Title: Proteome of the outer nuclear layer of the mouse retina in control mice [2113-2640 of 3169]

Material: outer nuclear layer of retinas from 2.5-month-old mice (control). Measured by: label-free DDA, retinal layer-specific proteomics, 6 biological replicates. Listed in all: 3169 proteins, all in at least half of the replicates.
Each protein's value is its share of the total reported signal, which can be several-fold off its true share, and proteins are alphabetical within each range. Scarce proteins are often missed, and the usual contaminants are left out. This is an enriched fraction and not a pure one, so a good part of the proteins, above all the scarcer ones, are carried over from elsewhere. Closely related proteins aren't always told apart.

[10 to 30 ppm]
* Abcb7 Iron-sulfur clusters transporter ABCB7, mitochondrial
* Abcf3 ATP-binding cassette sub-family F member 3
* Acadsb Short/branched chain specific acyl-CoA dehydrogenase, mitochondrial
* Acss2 Acetyl-coenzyme A synthetase, cytoplasmic
* Ado 2-aminoethanethiol dioxygenase
* Adpgk ADP-dependent glucokinase
* Afg3l1 Mitochondrial inner membrane m-AAA protease component AFG3L1
* Ahcyl2 Putative adenosylhomocysteinase 3
* Ak3 GTP:AMP phosphotransferase AK3, mitochondrial
* Ak4 Adenylate kinase 4, mitochondrial
* Akap9 A-kinase anchor protein 9
* Alg10b Dol-P-Glc:Glc(2)Man(9)GlcNAc(2)-PP-Dol alpha-1,2-glucosyltransferase
* Ankmy2 Ankyrin repeat and MYND domain-containing protein 2
* Ankrd24 Ankyrin repeat domain-containing protein 24
* Apoo MICOS complex subunit Mic26
* Arhgef2 Rho guanine nucleotide exchange factor 2
* Armt1 Damage-control phosphatase ARMT1
* Asf1a Histone chaperone ASF1A
* Atg7 Ubiquitin-like modifier-activating enzyme ATG7
* Atp2b2 Plasma membrane calcium-transporting ATPase 2
* Atp2c1 Calcium-transporting ATPase type 2C member 1
* Atp5me ATP synthase F(0) complex subunit e, mitochondrial
* Atp5mg ATP synthase F(0) complex subunit g, mitochondrial
* Atp6ap1 V-type proton ATPase subunit S1
* Atp6ap2 Renin receptor
* Atp6v1g1 V-type proton ATPase subunit G 1
* Atpaf1 ATP synthase mitochondrial F1 complex assembly factor 1
* Bcas2 Pre-mRNA-splicing factor SPF27
* Bcl7b B-cell CLL/lymphoma 7 protein family member B
* Bcs1l Mitochondrial chaperone BCS1
* Bmi1 Polycomb complex protein BMI-1
* Bzw1 eIF5-mimic protein 2
* C2cd5 C2 domain-containing protein 5
* Cab39 Calcium-binding protein 39
* Cacna2d4 Voltage-dependent calcium channel subunit alpha-2/delta-4
* Cad Multifunctional protein CAD
* Cadm3 Cell adhesion molecule 3
* Ccdc59 Thyroid transcription factor 1-associated protein 26
* Cdc42bpb Serine/threonine-protein kinase MRCK beta
* Cdh4 Cadherin-4
* Cep290 Centrosomal protein of 290 kDa
* Chd7 Chromodomain-helicase-DNA-binding protein 7
* Ckap4 Cytoskeleton-associated protein 4
* Clint1 Clathrin interactor 1
* Cope Coatomer subunit epsilon
* Copz1 Coatomer subunit zeta-1
* Cox7b Cytochrome c oxidase subunit 7B, mitochondrial
* Crabp1 Cellular retinoic acid-binding protein 1
* Crip2 Cysteine-rich protein 2
* Crkl Crk-like protein
* Cstb Cystatin-B
* Ctdp1 RNA polymerase II subunit A C-terminal domain phosphatase
* Cxadr Coxsackievirus and adenovirus receptor homolog
* Cxxc1 CXXC-type zinc finger protein 1
* D8Ertd738e Leydig cell tumor 10 kDa protein homolog
* Dcaf1 DDB1- and CUL4-associated factor 1
* Dcaf7 DDB1- and CUL4-associated factor 7
* Dcaf8 DDB1- and CUL4-associated factor 8
* Dcakd Dephospho-CoA kinase domain-containing protein
* Dctn5 Dynactin subunit 5
* Ddx50 ATP-dependent RNA helicase DDX50
* Ddx56 Probable ATP-dependent RNA helicase DDX56
* Decr1 2,4-dienoyl-CoA reductase [(3E)-enoyl-CoA-producing], mitochondrial
* Denr Density-regulated protein
* Dhrs13 Dehydrogenase/reductase SDR family member 13
* Dhrs4 Dehydrogenase/reductase SDR family member 4
* Dhrs7b Dehydrogenase/reductase SDR family member 7B
* Dhx36 ATP-dependent DNA/RNA helicase DHX36
* Dmap1 DNA methyltransferase 1-associated protein 1
* Dnajb2 DnaJ homolog subfamily B member 2
* Dnajc6 Auxilin
* Eci2 Enoyl-CoA delta isomerase 2
* Eif1 Eukaryotic translation initiation factor 1
* Eif1ax Eukaryotic translation initiation factor 1A, X-chromosomal
* Eif2b2 Translation initiation factor eIF2B subunit beta
* Elac2 Zinc phosphodiesterase ELAC protein 2
* Elp3 Elongator complex protein 3
* Eml4 Echinoderm microtubule-associated protein-like 4
* Engase Cytosolic endo-beta-N-acetylglucosaminidase
* Epm2aip1 EPM2A-interacting protein 1
* Epn2 Epsin-2
* Erp44 Endoplasmic reticulum resident protein 44
* Ethe1 Persulfide dioxygenase ETHE1, mitochondrial
* Exosc2 Exosome complex component RRP4
* Exosc4 Exosome complex component RRP41
* Fam114a2 Protein FAM114A2
* Fam234a Protein FAM234A
* Fiz1 Flt3-interacting zinc finger protein 1
* Flywch1 FLYWCH-type zinc finger-containing protein 1
* Fmr1 Fragile X messenger ribonucleoprotein 1
* Folh1 Glutamate carboxypeptidase 2
* Fxr2 RNA-binding protein FXR2
* Gale UDP-glucose 4-epimerase
* Gar1 H/ACA ribonucleoprotein complex subunit 1
* Gcat 2-amino-3-ketobutyrate coenzyme A ligase, mitochondrial
* Gfm1 Elongation factor G, mitochondrial
* Ggct Gamma-glutamylcyclotransferase
* Ggps1 Geranylgeranyl pyrophosphate synthase
* Gramd1b Protein Aster-B
* Gulo L-gulonolactone oxidase
* Gyg1 Glycogenin-1
* H3c2 Histone H3.2
* Hadh Hydroxyacyl-coenzyme A dehydrogenase, mitochondrial
* Hars2 Histidine--tRNA ligase, mitochondrial
* Hmg20a High mobility group protein 20A
* Hook1 Protein Hook homolog 1
* Hook3 Protein Hook homolog 3
* Hspa14 Heat shock 70 kDa protein 14
* Hspa2 Heat shock-related 70 kDa protein 2
* Ist1 IST1 homolog
* Kcnv2 Potassium voltage-gated channel subfamily V member 2
* Kdm2a Lysine-specific demethylase 2A
* Kiaa0513 Uncharacterized protein KIAA0513
* Kiaa1549 UPF0606 protein KIAA1549
* Lactb Serine beta-lactamase-like protein LACTB, mitochondrial
* Lig3 DNA ligase 3
* Lman2l VIP36-like protein
* Lpcat2 Lysophosphatidylcholine acyltransferase 2
* Lrba Lipopolysaccharide-responsive and beige-like anchor protein
* Lrit2 Leucine-rich repeat, immunoglobulin-like domain and transmembrane domain-containing protein 2
* Lsm3 U6 snRNA-associated Sm-like protein LSm3
* Lsm6 U6 snRNA-associated Sm-like protein LSm6
* Maneal Glycoprotein endo-alpha-1,2-mannosidase-like protein
* Max Protein max
* Mcfd2 Multiple coagulation factor deficiency protein 2 homolog
* Mecr Enoyl-[acyl-carrier-protein] reductase, mitochondrial
* Med19 Mediator of RNA polymerase II transcription subunit 19
* Mks1 Tectonic-like complex member MKS1
* Mlec Malectin
* Mras Ras-related protein M-Ras
* Msh3 DNA mismatch repair protein Msh3
* Msra Mitochondrial peptide methionine sulfoxide reductase
* Mtch2 Mitochondrial carrier homolog 2
* Mtco1 Cytochrome c oxidase subunit 1
* Mtnd5 NADH-ubiquinone oxidoreductase chain 5
* Mtpn Myotrophin
* Myh1 Myosin-1
* Naa10 N-alpha-acetyltransferase 10
* Ncald Neurocalcin-delta
* Ncor1 Nuclear receptor corepressor 1
* Ndufa8 NADH dehydrogenase [ubiquinone] 1 alpha subcomplex subunit 8
* Ndufb3 NADH dehydrogenase [ubiquinone] 1 beta subcomplex subunit 3
* Ndufb9 NADH dehydrogenase [ubiquinone] 1 beta subcomplex subunit 9
* Ndufs5 NADH dehydrogenase [ubiquinone] iron-sulfur protein 5
* Nek7 Serine/threonine-protein kinase Nek7
* Nfatc2ip NFATC2-interacting protein
* Nfu1 NFU1 iron-sulfur cluster scaffold homolog, mitochondrial
* Nipsnap3b Protein NipSnap homolog 3B
* Nop2 28S rRNA (cytosine-C(5))-methyltransferase
* Nop53 Ribosome biogenesis protein NOP53
* Nudt2 Bis(5'-nucleosyl)-tetraphosphatase [asymmetrical]
* Ogt UDP-N-acetylglucosamine--peptide N-acetylglucosaminyltransferase 110 kDa subunit
* Otud6b Deubiquitinase OTUD6B
* P4ha1 Prolyl 4-hydroxylase subunit alpha-1
* Pak3 Serine/threonine-protein kinase PAK 3
* Parn Poly(A)-specific ribonuclease PARN
* Pbdc1 Protein PBDC1
* Pcyt2 Ethanolamine-phosphate cytidylyltransferase
* Pdcd6 Programmed cell death protein 6
* Pde8b High affinity cAMP-specific and IBMX-insensitive 3',5'-cyclic phosphodiesterase 8B
* Pgam5 Serine/threonine-protein phosphatase PGAM5, mitochondrial
* Pgm2 Phosphopentomutase
* Phf1 PHD finger protein 1
* Plekho2 Pleckstrin homology domain-containing family O member 2
* Pmpca Mitochondrial-processing peptidase subunit alpha
* Pold2 DNA polymerase delta subunit 2
* Ppp1r2 Protein phosphatase inhibitor 2
* Ppp4c Serine/threonine-protein phosphatase 4 catalytic subunit
* Prepl Prolyl endopeptidase-like
* Prkab1 5'-AMP-activated protein kinase subunit beta-1
* Prkar2b cAMP-dependent protein kinase type II-beta regulatory subunit
* Prpf39 Pre-mRNA-processing factor 39
* Prpsap1 Phosphoribosyl pyrophosphate synthase-associated protein 1
* Prrc2c Protein PRRC2C
* Prxl2b Prostamide/prostaglandin F synthase
* Psme3ip1 PSME3-interacting protein
* Pts 6-pyruvoyl tetrahydrobiopterin synthase
* Q80WR5 UPF0688 protein C1orf174 homolog
* Q80X32 UPF0461 protein C5orf24 homolog
* Q91V76 Ester hydrolase C11orf54 homolog
* Q9CWU4 UPF0690 protein C1orf52 homolog
* Rab6b Ras-related protein Rab-6B
* Rabggta Geranylgeranyl transferase type-2 subunit alpha
* Ramac RNA guanine-N7 methyltransferase activating subunit
* Rap2a Ras-related protein Rap-2a
* Rbm27 RNA-binding protein 27
* Rbm4b RNA-binding protein 4B
* Rcn2 Reticulocalbin-2
* Rexo4 RNA exonuclease 4
* Rpap3 RNA polymerase II-associated protein 3
* Rpl38 Large ribosomal subunit protein eL38
* Rpusd2 Pseudouridylate synthase RPUSD2
* Rtl1 Retrotransposon-like protein 1
* Rtn4rl2 Reticulon-4 receptor-like 2
* Rwdd1 RWD domain-containing protein 1
* Sar1a Small COPII coat GTPase SAR1A
* Sbf1 Myotubularin-related protein 5
* Scarb2 Lysosome membrane protein 2
* Sec11a Signal peptidase complex catalytic subunit SEC11A
* Sec61b Protein transport protein Sec61 subunit beta
* Sec62 Translocation protein SEC62
* Selenof Selenoprotein F
* Septin5 Septin-5
* Sf1 Splicing factor 1
* Sf3b4 Splicing factor 3B subunit 4
* Slc27a1 Long-chain fatty acid transport protein 1
* Smap Small acidic protein
* Smc5 Structural maintenance of chromosomes protein 5
* Snrnp27 U4/U6.U5 small nuclear ribonucleoprotein 27 kDa protein
* Snta1 Alpha-1-syntrophin
* Snx2 Sorting nexin-2
* Sord Sorbitol dehydrogenase
* Sp4 Transcription factor Sp4
* Srek1 Splicing regulatory glutamine/lysine-rich protein 1
* Srm Spermidine synthase
* Srpra Signal recognition particle receptor subunit alpha
* Ssbp1 Single-stranded DNA-binding protein, mitochondrial
* Stag1 Cohesin subunit SA-1
* Stk24 Serine/threonine-protein kinase 24
* Stn1 CST complex subunit STN1
* Stub1 E3 ubiquitin-protein ligase CHIP
* Syap1 Synapse-associated protein 1
* Taf9 Transcription initiation factor TFIID subunit 9
* Tars3 Threonine--tRNA ligase 2, cytoplasmic
* Tbc1d24 TBC1 domain family member 24
* Tceal5 Transcription elongation factor A protein-like 5
* Thap11 THAP domain-containing protein 11
* Thnsl1 Threonine synthase-like 1
* Tmem237 Transmembrane protein 237
* Toe1 Target of EGR1 protein 1
* Tpd52l2 Tumor protein D54
* Trappc1 Trafficking protein particle complex subunit 1
* Trappc3 Trafficking protein particle complex subunit 3
* Trim25 E3 ubiquitin/ISG15 ligase TRIM25
* Trir Telomerase RNA component interacting RNase
* Tsg101 Tumor susceptibility gene 101 protein
* Tssc4 U5 small nuclear ribonucleoprotein TSSC4
* Ttc21b Tetratricopeptide repeat protein 21B
* Tubg1 Tubulin gamma-1 chain
* Uap1 UDP-N-acetylhexosamine pyrophosphorylase
* Uba5 Ubiquitin-like modifier-activating enzyme 5
* Ube2z Ubiquitin-conjugating enzyme E2 Z
* Ube3a Ubiquitin-protein ligase E3A
* Urod Uroporphyrinogen decarboxylase
* Usp19 Ubiquitin carboxyl-terminal hydrolase 19
* Virma Protein virilizer homolog
* Vps11 Vacuolar protein sorting-associated protein 11 homolog
* Wbp4 WW domain-binding protein 4
* Wdr35 WD repeat-containing protein 35
* Wdr7 WD repeat-containing protein 7
* Xpo7 Exportin-7
* Xxylt1 Xyloside xylosyltransferase 1
* Yju2 Splicing factor YJU2
* Ylpm1 YLP motif-containing protein 1
* Ythdf2 YTH domain-containing family protein 2
* Zbtb7a Zinc finger and BTB domain-containing protein 7A
* Zc3h14 Zinc finger CCCH domain-containing protein 14
* Zmpste24 CAAX prenyl protease 1 homolog
* Znf143 Zinc finger protein 143
* Znf207 BUB3-interacting and GLEBS motif-containing protein ZNF207
* Znf326 DBIRD complex subunit ZNF326

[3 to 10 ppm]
* Abcf2 ATP-binding cassette sub-family F member 2
* Abhd6 Monoacylglycerol lipase ABHD6
* Alg1 Chitobiosyldiphosphodolichol beta-mannosyltransferase
* Ank3 Ankyrin-3
* Ano2 Anoctamin-2
* Apip Methylthioribulose-1-phosphate dehydratase
* Arfgef2 Brefeldin A-inhibited guanine nucleotide-exchange protein 2
* Arfip2 Arfaptin-2
* Armc1 Armadillo repeat-containing protein 1
* Arpc5 Actin-related protein 2/3 complex subunit 5
* Arpc5l Actin-related protein 2/3 complex subunit 5-like protein
* Atg16l1 Autophagy-related protein 16-1
* Atg3 Ubiquitin-like-conjugating enzyme ATG3
* Atp5pf ATP synthase peripheral stalk subunit F6, mitochondrial
* B9d2 B9 domain-containing protein 2
* Babam1 BRISC and BRCA1-A complex member 1
* Bccip BRCA2 and CDKN1A-interacting protein
* Bles03 UPF0696 protein C11orf68 homolog
* Bpnt2 Golgi-resident adenosine 3',5'-bisphosphate 3'-phosphatase
* Brpf1 Peregrin
* Bud23 18S rRNA (guanine-N(7))-methyltransferase
* Cadps Calcium-dependent secretion activator 1
* Camsap1 Calmodulin-regulated spectrin-associated protein 1
* Capn2 Calpain-2 catalytic subunit
* Cc2d2a Coiled-coil and C2 domain-containing protein 2A
* Ccdc177 Coiled-coil domain-containing protein 177
* Ccnt1 Cyclin-T1
* Cdc23 Cell division cycle protein 23 homolog
* Cdk5rap3 CDK5 regulatory subunit-associated protein 3
* Cdv3 Protein CDV3
* Cenpe Centromere-associated protein E
* Cfap20 Cilia- and flagella-associated protein 20
* Cfap36 Cilia- and flagella-associated protein 36
* Cggbp1 CGG triplet repeat-binding protein 1
* Chd1 Chromodomain-helicase-DNA-binding protein 1
* Chd1l Chromodomain-helicase-DNA-binding protein 1-like
* Chkb Choline/ethanolamine kinase
* Cisd2 CDGSH iron-sulfur domain-containing protein 2
* Clcn3 H(+)/Cl(-) exchange transporter 3
* Clpx ATP-dependent clpX-like chaperone, mitochondrial
* Cluap1 Clusterin-associated protein 1
* Cnot2 CCR4-NOT transcription complex subunit 2
* Cnot3 CCR4-NOT transcription complex subunit 3
* Cnst Consortin
* Coa7 Cytochrome c oxidase assembly factor 7
* Cog7 Conserved oligomeric Golgi complex subunit 7
* Creld2 Protein disulfide isomerase Creld2
* Cwc25 Pre-mRNA-splicing factor CWC25 homolog
* Cyb5a Cytochrome b5
* Dbr1 Lariat debranching enzyme
* Dcaf11 DDB1- and CUL4-associated factor 11
* Dctn3 Dynactin subunit 3
* Ddrgk1 DDRGK domain-containing protein 1
* Dffb DNA fragmentation factor subunit beta
* Dhx29 ATP-dependent RNA helicase DHX29
* Dhx30 ATP-dependent RNA helicase DHX30
* Dlg2 Disks large homolog 2
* Dnajc2 DnaJ homolog subfamily C member 2
* Dync2i1 Cytoplasmic dynein 2 intermediate chain 1
* Dync2li1 Cytoplasmic dynein 2 light intermediate chain 1
* Echdc1 Ethylmalonyl-CoA decarboxylase
* Efr3a Protein EFR3 homolog A
* Egln1 Egl nine homolog 1
* Eif2b1 Translation initiation factor eIF2B subunit alpha
* Eif3k Eukaryotic translation initiation factor 3 subunit K
* Emc2 ER membrane protein complex subunit 2
* Emd Emerin
* Endod1 Endonuclease domain-containing 1 protein
* Enpp5 Ectonucleotide pyrophosphatase/phosphodiesterase family member 5
* Eps8 Epidermal growth factor receptor kinase substrate 8
* Exosc1 Exosome complex component CSL4
* Exosc6 Exosome complex component MTR3
* Extl2 Exostosin-like 2
* Fahd1 Oxaloacetate tautomerase FAHD1, mitochondrial
* Fam120c Constitutive coactivator of PPAR-gamma-like protein 2
* Farp1 FERM, ARHGEF and pleckstrin domain-containing protein 1
* Fis1 Mitochondrial fission 1 protein
* Flnb Filamin-B
* Flot1 Flotillin-1
* Fyttd1 UAP56-interacting factor
* Gabpb1 GA-binding protein subunit beta-1
* Galm Galactose mutarotase
* Gclm Glutamate--cysteine ligase regulatory subunit
* Gfpt1 Glutamine--fructose-6-phosphate aminotransferase [isomerizing] 1
* Gga1 ADP-ribosylation factor-binding protein GGA1
* Gkap1 G kinase-anchoring protein 1
* Gla Alpha-galactosidase A
* Gmppb Mannose-1-phosphate guanylyltransferase catalytic subunit beta
* Gnpda1 Glucosamine-6-phosphate deaminase 1
* Golga1 Golgin subfamily A member 1
* Gpatch11 G patch domain-containing protein 11
* Gpr108 Protein GPR108
* Gsk3a Glycogen synthase kinase-3 alpha
* Gstt1 Glutathione S-transferase theta-1
* Gstt2 Glutathione S-transferase theta-2
* Gtf3c2 General transcription factor 3C polypeptide 2
* Heatr3 HEAT repeat-containing protein 3
* Hgs Hepatocyte growth factor-regulated tyrosine kinase substrate
* Higd1a HIG1 domain family member 1A, mitochondrial
* Hmgcl Hydroxymethylglutaryl-CoA lyase, mitochondrial
* Hmgcs1 Hydroxymethylglutaryl-CoA synthase, cytoplasmic
* Hsdl2 Hydroxysteroid dehydrogenase-like protein 2
* Hycc2 Hyccin 2
* Iah1 Isoamyl acetate-hydrolyzing esterase 1 homolog
* Ilvbl 2-hydroxyacyl-CoA lyase 2
* Isoc1 Isochorismatase domain-containing protein 1
* Itgav Integrin alpha-V
* Kbtbd11 Kelch repeat and BTB domain-containing protein 11
* Kin DNA/RNA-binding protein KIN17
* Klc2 Kinesin light chain 2
* Klc4 Kinesin light chain 4
* Kpna4 Importin subunit alpha-3
* Kyat3 Kynurenine--oxoglutarate transaminase 3
* Lamtor1 Ragulator complex protein LAMTOR1
* Lig1 DNA ligase 1
* Lin7a Protein lin-7 homolog A
* Lrit1 Leucine-rich repeat, immunoglobulin-like domain and transmembrane domain-containing protein 1
* Lrrc40 Leucine-rich repeat-containing protein 40
* LRWD1 Leucine-rich repeat and WD repeat-containing protein 1
* Lsm12 Protein LSM12
* Magi3 Membrane-associated guanylate kinase, WW and PDZ domain-containing protein 3
* Maip1 m-AAA protease-interacting protein 1, mitochondrial
* Mcts1 Malignant T-cell-amplified sequence 1
* Mcu Calcium uniporter protein, mitochondrial
* Men1 Menin
* Mepce 7SK snRNA methylphosphate capping enzyme
* Mia3 Transport and Golgi organization protein 1 homolog
* Micos13 MICOS complex subunit MIC13
* Mlst8 Target of rapamycin complex subunit LST8
* Mmtag2 Multiple myeloma tumor-associated protein 2 homolog
* Mob1b MOB kinase activator 1B
* Morc2a ATPase MORC2A
* Mri1 Methylthioribose-1-phosphate isomerase
* Mtch1 Mitochondrial carrier homolog 1
* Myo18a Unconventional myosin-XVIIIa
* Naa35 N-alpha-acetyltransferase 35, NatC auxiliary subunit
* Ndufa5 NADH dehydrogenase [ubiquinone] 1 alpha subcomplex subunit 5
* Ndufab1 Acyl carrier protein, mitochondrial
* Ndufb10 NADH dehydrogenase [ubiquinone] 1 beta subcomplex subunit 10
* Ndufb7 NADH dehydrogenase [ubiquinone] 1 beta subcomplex subunit 7
* Ndufb8 NADH dehydrogenase [ubiquinone] 1 beta subcomplex subunit 8, mitochondrial
* Nelfe Negative elongation factor E
* Ngdn Neuroguidin
* Nhp2 H/ACA ribonucleoprotein complex subunit 2
* Nifk MKI67 FHA domain-interacting nucleolar phosphoprotein
* Nipsnap1 Protein NipSnap homolog 1
* Nle1 Notchless protein homolog 1
* Npc1 NPC intracellular cholesterol transporter 1
* Nudt3 Diphosphoinositol polyphosphate phosphohydrolase 1
* Nudt9 ADP-ribose pyrophosphatase, mitochondrial
* Nup43 Nucleoporin Nup43
* Odr4 Protein odr-4 homolog
* Os9 Protein OS-9
* Osbpl8 Oxysterol-binding protein-related protein 8
* Pacsin3 Protein kinase C and casein kinase II substrate protein 3
* Papola Poly(A) polymerase alpha
* Pde4dip Myomegalin
* Pex14 Peroxisomal membrane protein PEX14
* Phip PH-interacting protein
* Pip4k2b Phosphatidylinositol 5-phosphate 4-kinase type-2 beta
* Pitpnc1 Cytoplasmic phosphatidylinositol transfer protein 1
* Plpp2 Phospholipid phosphatase 2
* Pmpcb Mitochondrial-processing peptidase subunit beta
* Pnkp Bifunctional polynucleotide phosphatase/kinase
* Poc1a POC1 centriolar protein homolog A
* Pon1 Serum paraoxonase/arylesterase 1
* Ppip5k1 Inositol hexakisphosphate and diphosphoinositol-pentakisphosphate kinase 1
* Ppm1d Protein phosphatase 1D
* Ppm1e Protein phosphatase 1E
* Ppp1ca Serine/threonine-protein phosphatase PP1-alpha catalytic subunit
* Ppp1r10 Serine/threonine-protein phosphatase 1 regulatory subunit 10
* Ppp3cb Serine/threonine-protein phosphatase 2B catalytic subunit beta isoform
* Ppp6c Serine/threonine-protein phosphatase 6 catalytic subunit
* Preb Guanine nucleotide-exchange factor SEC12
* Prkcz Protein kinase C zeta type
* Prnp Major prion protein
* Prorsd1 Prolyl-tRNA synthetase associated domain-containing protein 1
* Psme3 Proteasome activator complex subunit 3
* Psmg2 Proteasome assembly chaperone 2
* Ptges2 Prostaglandin E synthase 2
* Ptpra Receptor-type tyrosine-protein phosphatase alpha
* Ptrh2 Peptidyl-tRNA hydrolase 2, mitochondrial
* Pycr2 Pyrroline-5-carboxylate reductase 2
* Rab24 Ras-related protein Rab-24
* Rab3ip Rab-3A-interacting protein
* Rbm42 RNA-binding protein 42
* Relch RAB11-binding protein RELCH
* Reps1 RalBP1-associated Eps domain-containing protein 1
* Rexo2 Oligoribonuclease, mitochondrial
* Rfc2 Replication factor C subunit 2
* Rfc5 Replication factor C subunit 5
* Rnf220 E3 ubiquitin-protein ligase Rnf220
* Rnf40 E3 ubiquitin-protein ligase BRE1B
* Rnpep Aminopeptidase B
* Rras Ras-related protein R-Ras
* Rrbp1 Ribosome-binding protein 1
* Rrp1 Ribosomal RNA processing protein 1 homolog A
* Rtn4ip1 NAD(P)H oxidoreductase RTN4IP1, mitochondrial
* Rybp RING1 and YY1-binding protein
* Sbno1 Protein strawberry notch homolog 1
* Scaf4 SR-related and CTD-associated factor 4
* Scpep1 Retinoid-inducible serine carboxypeptidase
* Sec11c Signal peptidase complex catalytic subunit SEC11C
* Setd7 Histone-lysine N-methyltransferase SETD7
* Sh3bgrl Adapter Sh3bgrl
* Shoc2 Leucine-rich repeat protein SHOC-2
* Sirpa Tyrosine-protein phosphatase non-receptor type substrate 1
* Slc25a23 Mitochondrial adenyl nucleotide antiporter SLC25A23
* Slc25a33 Solute carrier family 25 member 33
* Slco4a1 Solute carrier organic anion transporter family member 4A1
* Slk STE20-like serine/threonine-protein kinase
* Smarcd2 SWI/SNF-related matrix-associated actin-dependent regulator of chromatin subfamily D member 2
* Snx3 Sorting nexin-3
* Snx5 Sorting nexin-5
* Sort1 Sortilin
* Sp2 Transcription factor Sp2
* Spcs1 Signal peptidase complex subunit 1
* Srpk2 SRSF protein kinase 2
* Ssu72 RNA polymerase II subunit A C-terminal domain phosphatase SSU72
* Stmn1 Stathmin
* Strn4 Striatin-4
* Stx1b Syntaxin-1B
* Stxbp3 Syntaxin-binding protein 3
* Sv2a Synaptic vesicle glycoprotein 2A
* Taf6 Transcription initiation factor TFIID subunit 6
* Taf7 Transcription initiation factor TFIID subunit 7
* Taf8 Transcription initiation factor TFIID subunit 8
* Tagln2 Transgelin-2
* Tagln3 Transgelin-3
* Tbc1d15 TBC1 domain family member 15
* Tdg G/T mismatch-specific thymine DNA glycosylase
* Them4 Acyl-coenzyme A thioesterase THEM4
* Tlk2 Serine/threonine-protein kinase tousled-like 2
* Tm9sf4 Transmembrane 9 superfamily member 4
* Tmcc1 Transmembrane and coiled-coil domains protein 1
* Tmem231 Transmembrane protein 231
* Tmlhe Trimethyllysine dioxygenase, mitochondrial
* Tmx4 Thioredoxin-related transmembrane protein 4
* Tomm40 Mitochondrial import receptor subunit TOM40 homolog
* Tppp Tubulin polymerization-promoting protein
* Tprkb EKC/KEOPS complex subunit Tprkb
* Trappc13 Trafficking protein particle complex subunit 13
* Trappc6b Trafficking protein particle complex subunit 6B
* Trip10 Cdc42-interacting protein 4
* Tspan7 Tetraspanin-7
* Ttc8 Tetratricopeptide repeat protein 8
* Ttn Titin
* Txn2 Thioredoxin, mitochondrial
* Txndc12 Thioredoxin domain-containing protein 12
* Ube2j1 Ubiquitin-conjugating enzyme E2 J1
* Ube2k Ubiquitin-conjugating enzyme E2 K
* Ube2o (E3-independent) E2 ubiquitin-conjugating enzyme UBE2O
* Ube4a Ubiquitin conjugation factor E4 A
* Ufsp2 Ufm1-specific protease 2
* Umps Uridine 5'-monophosphate synthase
* Uqcrq Cytochrome b-c1 complex subunit 8
* Vamp4 Vesicle-associated membrane protein 4
* Vps25 Vacuolar protein-sorting-associated protein 25
* Vta1 Vacuolar protein sorting-associated protein VTA1 homolog
* Vtn Vitronectin
* Wdr44 WD repeat-containing protein 44
* Wipi1 WD repeat domain phosphoinositide-interacting protein 1
* Ythdf3 YTH domain-containing family protein 3
* Zgpat Zinc finger CCCH-type with G patch domain-containing protein
* Zmat2 Zinc finger matrin-type protein 2
* Zmynd11 Zinc finger MYND domain-containing protein 11
* Znf629 Zinc finger protein 629